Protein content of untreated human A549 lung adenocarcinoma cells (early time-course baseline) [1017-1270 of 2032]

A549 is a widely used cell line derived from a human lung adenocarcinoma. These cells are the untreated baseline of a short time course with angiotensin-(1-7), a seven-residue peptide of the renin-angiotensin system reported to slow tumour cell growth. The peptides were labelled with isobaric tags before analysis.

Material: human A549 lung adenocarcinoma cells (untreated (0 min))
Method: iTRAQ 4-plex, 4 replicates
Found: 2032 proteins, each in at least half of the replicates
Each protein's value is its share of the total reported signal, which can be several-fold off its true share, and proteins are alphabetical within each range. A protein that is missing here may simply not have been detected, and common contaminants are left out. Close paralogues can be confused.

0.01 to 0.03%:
Acyl-coenzyme A thioesterase 9, mitochondrial (ACOT9) [Q9Y305]
Low molecular weight phosphotyrosine protein phosphatase (ACP1) [P24666]
Adenosine kinase (ADK) [P55263]
Adenylosuccinate lyase (ADSL) [P30566]
Aminoacyl tRNA synthase complex-interacting multifunctional protein 2 (AIMP2) [Q13155]
Aldo-keto reductase family 1 member A1 (AKR1A1) [P14550]
Rabankyrin-5 (ANKFY1) [Q9P2R3]
Annexin A3 (ANXA3) [P12429]
AP-2 complex subunit alpha-1 (AP2A1) [O95782]
ADP-ribosylation factor-like protein 3 (ARL3) [P36405]
Actin-related protein 2/3 complex subunit 3 (ARPC3) [O15145]
cAMP-regulated phosphoprotein 19 (ARPP19) [P56211]
ATPase family AAA domain-containing protein 3A (ATAD3A) [Q9NVI7]
Atlastin-3 (ATL3) [Q6DD88]
Sodium/potassium-transporting ATPase subunit beta-1 (ATP1B1) [P05026]
Plasma membrane calcium-transporting ATPase 1 (ATP2B1) [P20020]
ATP synthase F(1) complex subunit gamma, mitochondrial (ATP5F1C) [P36542]
ATP synthase peripheral stalk subunit F6, mitochondrial (ATP5PF) [P18859]
V-type proton ATPase subunit G 1 (ATP6V1G1) [O75348]
Ataxin-10 (ATXN10) [Q9UBB4]
BAG family molecular chaperone regulator 3 (BAG3) [O95817]
BRCA2 and CDKN1A-interacting protein (BCCIP) [Q9P287]
Biliverdin reductase A (BLVRA) [P53004]
Basigin (BSG) [P35613]
Transcription factor BTF3 (BTF3) [P20290]
F-actin-capping protein subunit alpha-2 (CAPZA2) [P47755]
Calcium-regulated heat-stable protein 1 (CARHSP1) [Q9Y2V2]
Chromobox protein homolog 1 (CBX1) [P83916]
Chromobox protein homolog 5 (CBX5) [P45973]
Cell division cycle and apoptosis regulator protein 1 (CCAR1) [Q8IX12]
Coiled-coil domain-containing protein 124 (CCDC124) [Q96CT7]
CD9 antigen (CD9) [P21926]
Cadherin-2 (CDH2) [P19022]
Protein CDV3 homolog (CDV3) [Q9UKY7]
Coiled-coil-helix-coiled-coil-helix domain-containing protein 2 (CHCHD2/CHCHD2P9) [Q9Y6H1]
Charged multivesicular body protein 4a (CHMP4A) [Q9BY43]
Chloride intracellular channel protein 4 (CLIC4) [Q9Y696]
Clathrin interactor 1 (CLINT1) [Q14677]
Putative lipid scramblase CLPTM1 (CLPTM1) [O96005]
Clusterin (CLU) [P10909]
UMP-CMP kinase (CMPK1) [P30085]
Catechol O-methyltransferase (COMT) [P21964]
COP9 signalosome complex subunit 3 (COPS3) [Q9UNS2]
Cleavage and polyadenylation specificity factor subunit 7 (CPSF7) [Q8N684]
Adapter molecule crk (CRK) [P46108]
Casein kinase II subunit alpha (CSNK2A1/CSNK2A3) [P68400]
Casein kinase II subunit beta (CSNK2B) [P67870]
Cleavage stimulation factor subunit 2 (CSTF2) [P33240]
C-terminal-binding protein 2 (CTBP2) [P56545]
Catenin beta-1 (CTNNB1) [P35222]
Cullin-1 (CUL1) [Q13616]
Cytochrome b5 type B (CYB5B) [O43169]
Cytochrome c1, heme protein, mitochondrial (CYC1) [P08574]
Discoidin, CUB and LCCL domain-containing protein 2 (DCBLD2) [Q96PD2]
dCTP pyrophosphatase 1 (DCTPP1) [Q9H773]
Dolichyl-diphosphooligosaccharide--protein glycosyltransferase 48 kDa subunit (DDOST) [P39656]
Probable ATP-dependent RNA helicase DDX23 (DDX23) [Q9BUQ8]
Density-regulated protein (DENR) [O43583]
ATP-dependent RNA helicase DHX15 (DHX15) [O43143]
H/ACA ribonucleoprotein complex subunit DKC1 (DKC1) [O60832]
Cytoplasmic dynein 1 light intermediate chain 1 (DYNC1LI1) [Q9Y6G9]
Cytoplasmic dynein 1 light intermediate chain 2 (DYNC1LI2) [O43237]
Dynein light chain roadblock-type 1 (DYNLRB1/DYNLRB2) [Q9NP97]
Eukaryotic translation initiation factor 2A (EIF2A) [Q9BY44]
Interferon-induced, double-stranded RNA-activated protein kinase (EIF2AK2) [P19525]
Eukaryotic translation initiation factor 3 subunit D (EIF3D) [O15371]
Eukaryotic translation initiation factor 4E (EIF4E) [P06730]
Elongin-C (ELOC) [Q15369]
Gamma-enolase (ENO2) [P09104]
Ephrin type-A receptor 2 (EPHA2) [P29317]
Epsin-1 (EPN1) [Q9Y6I3]
Epidermal growth factor receptor kinase substrate 8-like protein 2 (EPS8L2) [Q9H6S3]
ERO1-like protein alpha (ERO1A) [Q96HE7]
Endoplasmic reticulum resident protein 44 (ERP44) [Q9BS26]
RNA-binding protein EWS (EWSR1) [Q01844]
FAS-associated factor 2 (FAF2) [Q96CS3]
Protein FAM3C (FAM3C) [Q92520]
Phenylalanine--tRNA ligase alpha subunit (FARSA) [Q9Y285]
Ubiquitin-like FUBI-ribosomal protein eS30 fusion protein (FAU) [P62861]
Fermitin family homolog 2 (FERMT2) [Q96AC1]
Peptidyl-prolyl cis-trans isomerase FKBP2 (FKBP2) [P26885]
Peptidyl-prolyl cis-trans isomerase FKBP9 (FKBP9) [O95302]
Ras GTPase-activating protein-binding protein 2 (G3BP2) [Q9UN86]
Galactokinase (GALK1) [P51570]
Glutamate--cysteine ligase catalytic subunit (GCLC) [P48506]
Lactoylglutathione lyase (GLO1) [Q04760]
Guanine nucleotide-binding protein G(i) subunit alpha-1 (GNAI1) [P63096]
Guanine nucleotide-binding protein G(I)/G(S)/G(T) subunit beta-2 (GNB2/GNB4) [P62879]
GRIP1-associated protein 1 (GRIPAP1) [Q4V328]
GrpE protein homolog 1, mitochondrial (GRPEL1) [Q9HAV7]
G-rich sequence factor 1 (GRSF1) [Q12849]
Very-long-chain (3R)-3-hydroxyacyl-CoA dehydratase 3 (HACD3) [Q9P035]
Histone acetyltransferase type B catalytic subunit (HAT1) [O14929]
High mobility group protein HMGI-C (HMGA2) [P52926]
Non-histone chromosomal protein HMG-14 (HMGN1) [P05114]
High mobility group nucleosome-binding domain-containing protein 4 (HMGN4) [O00479]
Heme oxygenase 1 (HMOX1) [P09601]
Heat shock 70 kDa protein 1-like (HSPA1L) [P34931]
Insulin-degrading enzyme (IDE) [P14735]
Isopentenyl-diphosphate Delta-isomerase 1 (IDI1) [Q13907]
Insulin-like growth factor 2 mRNA-binding protein 3 (IGF2BP3) [O00425]
Protein Red (IK) [Q13123]
Inhibitor of nuclear factor kappa-B kinase-interacting protein (IKBIP) [Q70UQ0]
IST1 homolog (IST1) [P53990]
Integrin beta-5 (ITGB5) [P18084]
Inosine triphosphate pyrophosphatase (ITPA) [Q9BY32]
Junction plakoglobin (JUP) [P14923]
Kinesin-like protein KIF23 (KIF23) [Q02241]
Kinesin light chain 1 (KLC1) [Q07866]
Laminin subunit beta-1 (LAMB1) [P07942]
Lysosome-associated membrane glycoprotein 1 (LAMP1) [P11279]
Delta(14)-sterol reductase LBR (LBR) [Q14739]
Galectin-3-binding protein (LGALS3BP) [Q08380]
LIM and cysteine-rich domains protein 1 (LMCD1) [Q9NZU5]
Lon protease homolog, mitochondrial (LONP1) [P36776]
Leucine zipper protein 1 (LUZP1) [Q86V48]
Acyl-protein thioesterase 1 (LYPLA1) [O75608]
Melanoma-associated antigen D2 (MAGED2) [Q9UNF1]
Methionine adenosyltransferase 2 subunit beta (MAT2B) [Q9NZL9]
Membrane-bound acylglycerophosphatidylinositol O-acyltransferase MBOAT7 (MBOAT7) [Q96N66]
Mitotic interactor and substrate of PLK1 (MISP) [Q8IVT2]
Meiosis-specific nuclear structural protein 1 (MNS1/TOP1MT) [Q8NEH6]
Myosin phosphatase Rho-interacting protein (MPRIP) [Q6WCQ1]
Large ribosomal subunit protein uL11m (MRPL11) [Q9Y3B7]
Large ribosomal subunit protein uL15m (MRPL15) [Q9P015]
DNA mismatch repair protein Msh6 (MSH6) [P52701]
Protein LYRIC (MTDH) [Q86UE4]
Exosome RNA helicase MTR4 (MTREX) [P42285]
Myeloid-derived growth factor (MYDGF) [Q969H8]
Condensin complex subunit 1 (NCAPD2) [Q15021]
Protein NDRG3 (NDRG3) [Q9UGV2]
NADH dehydrogenase [ubiquinone] 1 alpha subcomplex subunit 2 (NDUFA2) [O43678]
NADH dehydrogenase [ubiquinone] 1 alpha subcomplex subunit 7 (NDUFA7) [O95182]
NADH dehydrogenase [ubiquinone] 1 alpha subcomplex subunit 8 (NDUFA8) [P51970]
NADH dehydrogenase [ubiquinone] 1 beta subcomplex subunit 4 (NDUFB4) [O95168]
NADH dehydrogenase [ubiquinone] iron-sulfur protein 2, mitochondrial (NDUFS2) [O75306]
NADH dehydrogenase [ubiquinone] iron-sulfur protein 6, mitochondrial (NDUFS6) [O75380]
NADH dehydrogenase [ubiquinone] flavoprotein 1, mitochondrial (NDUFV1) [P49821]
Na(+)/H(+) exchange regulatory cofactor NHE-RF1 (NHERF1) [O14745]
Protein NipSnap homolog 2 (NIPSNAP2) [O75323]
Nucleoside diphosphate kinase A (NME1) [P15531]
NAD(P) transhydrogenase, mitochondrial (NNT) [Q13423]
Nuclear protein localization protein 4 homolog (NPLOC4) [Q8TAT6]
Nardilysin (NRDC) [O43847]
Sterol-4-alpha-carboxylate 3-dehydrogenase, decarboxylating (NSDHL) [Q15738]
Nuclear pore complex protein Nup205 (NUP205) [Q92621]
Nuclear pore glycoprotein p62 (NUP62) [P37198]
Nuclear pore complex protein Nup98-Nup96 (NUP98) [P52948]
OCIA domain-containing protein 1 (OCIAD1) [Q9NX40]
Prolyl 4-hydroxylase subunit alpha-2 (P4HA2) [O15460]
Polyadenylate-binding protein 2 (PABPN1) [Q86U42]
Platelet-activating factor acetylhydrolase IB subunit alpha2 (PAFAH1B2) [P68402]
PRKC apoptosis WT1 regulator protein (PAWR) [Q96IZ0]
Programmed cell death protein 6 (PDCD6) [O75340]
PDZ and LIM domain protein 5 (PDLIM5) [Q96HC4]
Pescadillo homolog (PES1) [O00541]
Prefoldin subunit 6 (PFDN6) [O15212]
Profilin-2 (PFN2) [P35080]
Membrane-associated progesterone receptor component 1 (PGRMC1) [O00264]
D-3-phosphoglycerate dehydrogenase (PHGDH) [O43175]
Phosphatidylinositol-binding clathrin assembly protein (PICALM) [Q13492]
Presequence protease, mitochondrial (PITRM1) [Q5JRX3]
Phospholipase A-2-activating protein (PLAA) [Q9Y263]
Proteolipid protein 2 (PLP2) [Q04941]
Pyridoxal phosphate homeostasis protein (PLPBP) [O94903]
Pinin (PNN) [Q9H307]
Polyribonucleotide nucleotidyltransferase 1, mitochondrial (PNPT1) [Q8TCS8]
Serum paraoxonase/arylesterase 2 (PON2) [Q15165]
Peptidyl-prolyl cis-trans isomerase F, mitochondrial (PPIF) [P30405]
Serine/threonine-protein phosphatase PP1-gamma catalytic subunit (PPP1CC) [P36873]
Protein phosphatase 3 catalytic subunit alpha (PPP3CA/PPP3CB) [Q08209]
Serine/threonine-protein phosphatase 6 catalytic subunit (PPP6C) [O00743]
cAMP-dependent protein kinase type II-alpha regulatory subunit (PRKAR2A) [P13861]
Protein kinase C alpha type (PRKCA) [P17252]
Pre-mRNA-processing factor 6 (PRPF6) [O94906]
Phosphoribosyl pyrophosphate synthase-associated protein 1 (PRPSAP1) [Q14558]
Phosphoribosyl pyrophosphate synthase-associated protein 2 (PRPSAP2) [O60256]
Proteasome subunit beta type-1 (PSMB1) [P20618]
Proteasome subunit beta type-2 (PSMB2) [P49721]
Proteasome subunit beta type-7 (PSMB7) [Q99436]
26S proteasome non-ATPase regulatory subunit 14 (PSMD14) [O00487]
26S proteasome non-ATPase regulatory subunit 8 (PSMD8) [P48556]
PSME3-interacting protein (PSME3IP1) [Q9GZU8]
Peptidyl-tRNA hydrolase 2, mitochondrial (PTRH2) [Q9Y3E5]
Pyrroline-5-carboxylate reductase 1, mitochondrial (PYCR1) [P32322]
Ras-related protein Rab-35 (RAB35) [Q15286]
Ras-related protein Rab-8A (RAB8A) [P61006]
Rac GTPase-activating protein 1 (RACGAP1) [Q9H0H5]
Ras-related protein Ral-A (RALA) [P11233]
Rap1 GTPase-GDP dissociation stimulator 1 (RAP1GDS1) [P52306]
Regulator of chromosome condensation (RCC1) [P18754]
Replication protein A 70 kDa DNA-binding subunit (RPA1) [P27694]
Ribosomal protein eL42-like (RPL36AL) [Q969Q0]
Small ribosomal subunit protein eS26 (RPS26/RPS26P11) [P62854]
Ribosomal protein eS27-like (RPS27L) [Q71UM5]
Small ribosomal subunit protein uS14 (RPS29) [P62273]
Ribosomal protein S6 kinase alpha-3 (RPS6KA3) [P51812]
Ras-related protein R-Ras2 (RRAS2) [P62070]
RRP15-like protein (RRP15) [Q9Y3B9]
Ras suppressor protein 1 (RSU1) [Q15404]
Serine--tRNA ligase, cytoplasmic (SARS1) [P49591]
Serine--tRNA ligase, mitochondrial (SARS2) [Q9NP81]
Spliceosome associated factor 3, U4/U6 recycling protein (SART3) [Q15020]
Protein SCO1 homolog, mitochondrial (SCO1) [O75880]
Sterol carrier protein 2 (SCP2) [P22307]
Succinate dehydrogenase [ubiquinone] iron-sulfur subunit, mitochondrial (SDHB) [P21912]
Protein transport protein Sec23A (SEC23A) [Q15436]
SEC23-interacting protein (SEC23IP) [Q9Y6Y8]
Protein transport protein Sec24C (SEC24C) [P53992]
Protein transport protein Sec31A (SEC31A) [O94979]
Septin-11 (SEPTIN11) [Q9NVA2]
Splicing factor 3B subunit 4 (SF3B4) [Q15427]
Serine hydroxymethyltransferase, cytosolic (SHMT1) [P34896]
Monocarboxylate transporter 1 (SLC16A1) [P53985]
ADP/ATP translocase 3 (SLC25A6) [P12236]
STE20-like serine/threonine-protein kinase (SLK) [Q9H2G2]
SAFB-like transcription modulator (SLTM) [Q9NWH9]
Mothers against decapentaplegic homolog 3 (SMAD3/SMAD2) [P84022]
SWI/SNF complex subunit SMARCC2 (SMARCC2) [Q8TAQ2]
Structural maintenance of chromosomes protein 1A (SMC1A) [Q14683]
Small nuclear ribonucleoprotein Sm D3 (SNRPD3) [P62318]
Small nuclear ribonucleoprotein G (SNRPG/SNRPGP15) [P62308]
Sorting nexin-12 (SNX12) [Q9UMY4]
Sorting nexin-2 (SNX2) [O60749]
Signal peptidase complex subunit 2 (SPCS2) [Q15005]
Signal recognition particle receptor subunit beta (SRPRB) [Q9Y5M8]
Serine/arginine-rich splicing factor 10 (SRSF10) [O75494]
Serine/arginine-rich splicing factor 4 (SRSF4) [Q08170]
Serine/arginine-rich splicing factor 5 (SRSF5) [Q13243]
Signal transducer and activator of transcription 3 (STAT3) [P40763]
E3 ubiquitin-protein ligase CHIP (STUB1) [Q9UNE7]
Small ubiquitin-related modifier 1 (SUMO1) [P63165]
Synapse-associated protein 1 (SYAP1) [Q96A49]
TATA-binding protein-associated factor 2N (TAF15) [Q92804]
TAR DNA-binding protein 43 (TARDBP) [Q13148]
Transducin beta-like protein 2 (TBL2) [Q9Y4P3]
Thrombospondin-1 (THBS1) [P07996]
Thimet oligopeptidase (THOP1) [P52888]
182 kDa tankyrase-1-binding protein (TNKS1BP1) [Q9C0C2]
Tumor susceptibility gene 101 protein (TSG101) [Q99816]
Translin (TSN) [Q15631]
Tubulin beta-4A chain (TUBB4A) [P04350]
Tubulin beta-6 chain (TUBB6) [Q9BUF5]
Tubulin beta-8 chain (TUBB8) [Q3ZCM7]
Twinfilin-1 (TWF1) [Q12792]
Thioredoxin domain-containing protein 12 (TXNDC12) [O95881]
Ubiquitin-conjugating enzyme E2 D3 (UBE2D3) [P61077]
Cytochrome b-c1 complex subunit 9 (UQCR10) [Q9UDW1]
Ubiquitin carboxyl-terminal hydrolase 14 (USP14) [P54578]
Ubiquitin carboxyl-terminal hydrolase 7 (USP7) [Q93009]
Vesicle-associated membrane protein-associated protein B/C (VAPB) [O95292]
Vacuolar protein sorting-associated protein 29 (VPS29) [Q9UBQ0]
WD repeat-containing protein 43 (WDR43) [Q15061]
YLP motif-containing protein 1 (YLPM1) [P49750]